**Bos taurus Transmembrane protein 120A (TMEM120A) [Q05B45]**

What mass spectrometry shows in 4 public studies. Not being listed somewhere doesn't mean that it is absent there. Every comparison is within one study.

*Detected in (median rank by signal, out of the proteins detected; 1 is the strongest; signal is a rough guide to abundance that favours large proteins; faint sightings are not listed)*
• cumulus cells	#190 of 2100 (1 study)
• granulosa cells	#980 of 4100 (1 study)
• myoblasts	#1300 of 4800 (1 study)
• kidney	#2800 of 5200 (1 study)